TGGT1_215470 – ribosomal protein RPL10A in Toxoplasma gondii

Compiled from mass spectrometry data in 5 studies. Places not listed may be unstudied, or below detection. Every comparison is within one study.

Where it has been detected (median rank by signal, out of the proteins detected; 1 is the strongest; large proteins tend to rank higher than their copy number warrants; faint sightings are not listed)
  tachyzoites	no. 130 of 4400 (3 studies, 120 to 190)
  cultured cells	no. 160 of 2600 (1 study)

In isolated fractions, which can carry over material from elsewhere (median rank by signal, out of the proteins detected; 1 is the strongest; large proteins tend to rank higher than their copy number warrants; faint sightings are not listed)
  tachyzoites, cytoskeleton	no. 160 of 980 (1 study)

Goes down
  iron depletion (deferoxamine) vs control [Toxoplasma gondii GT1 tachyzoites purified from infected human foreskin fibroblast cultures]: 1.5× (n=3)